Ppil1 (Peptidyl-prolyl cis-trans isomerase), Rattus norvegicus [Q4KLI4]

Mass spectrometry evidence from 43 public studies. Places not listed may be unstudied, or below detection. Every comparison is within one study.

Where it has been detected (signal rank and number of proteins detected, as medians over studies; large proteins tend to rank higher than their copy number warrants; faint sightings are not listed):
heart primordium  #900 of 7200 (1 study)
primitive heart tube  #1000 of 7100 (1 study)
PC12 cells  #810 of 3700 (2 studies, 170 to 1500)
NR8383 cells  #1300 of 6000 (1 study)
kidney tubules  #1300 of 5900 (1 study)
thymus  #1100 of 3800 (1 study)
glomerulus  #1600 of 6200 (1 study)
testis  #1400 of 4400 (2 studies, 1200 to 1500)
cultured neuronal cells  #1700 of 6300 (1 study)
lung  #1900 of 7600 (2 studies, 1800 to 2100)
cerebral cortex  #1400 of 3900 (1 study)
cortical neurons  #1700 of 4700 (1 study)
bone marrow mesenchymal stromal cells  #2200 of 7300 (1 study)
INS-1E cells  #2700 of 10000 (1 study)
frontal cortex  #2100 of 5800 (2 studies, 1800 to 2400)
spinal cord  #2300 of 6700 (2 studies, 2100 to 2500)
medial prefrontal cortex  #2000 of 4500 (1 study)
kidney  #2600 of 7300 (3 studies, 2300 to 3500)
cardiomyocytes  #2100 of 4700 (2 studies, 2000 to 2300)
INS-1 cells  #2200 of 5000 (1 study)
heart left ventricle  #1800 of 3300 (1 study)
hippocampus  #2900 of 8000 (3 studies, 1800 to 3100)
skeletal muscle  #2000 of 3400 (1 study)
heart  #2500 of 5500 (4 studies, 1900 to 3000)
liver  #2600 of 5600 (2 studies, 2400 to 2700)
submandibular gland  #2400 of 4700 (1 study)
astrocytes  #2100 of 3700 (1 study)
atrial cardiomyocytes  #2400 of 4400 (1 study)
R28 cells  #2600 of 4200 (1 study)
nucleus accumbens  #2800 of 4600 (1 study)
trigeminal ganglion  #2900 of 4800 (1 study)
neurointermediate lobe of pituitary  #3600 of 7400 (2 studies, 3300 to 3900)
spermatids  #2800 of 4200 (1 study)
medial amygdala  #2900 of 4500 (1 study)
left atrium  #3300 of 5600 (1 study)
right ventricle  #3300 of 5300 (1 study)
right atrium  #3500 of 5700 (1 study)
left ventricle  #3400 of 5400 (1 study)

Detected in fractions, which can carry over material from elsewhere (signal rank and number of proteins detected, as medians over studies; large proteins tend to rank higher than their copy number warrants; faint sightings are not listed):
INS-1E cells, cytoplasm  #1900 of 6800 (1 study)

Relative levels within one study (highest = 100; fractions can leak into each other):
testis 100, lung 56, skeletal muscle 46, kidney 40
fractions of INS-1E cells: cytoplasm 100, whole 65, nucleus 50, membranes 16

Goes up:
1 day of differentiation vs undifferentiated myoblasts [membrane-enriched fraction of rat L6 myoblast cell line differentiated into myotubes]: 1.3× (n=3)
3 days of differentiation vs undifferentiated myoblasts [membrane-enriched fraction of rat L6 myoblast cell line differentiated into myotubes]: 1.9× (n=3)
7-day myotubes vs undifferentiated myoblasts [membrane-enriched fraction of rat L6 myoblast cell line differentiated into myotubes]: 2.2× (n=3)

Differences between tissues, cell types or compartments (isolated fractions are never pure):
membrane fraction vs total lysate [Rattus norvegicus INS-1E cells]: 5.1× lower (n=3)
testis vs kidney [Rattus norvegicus]: 2.6× higher (n=4)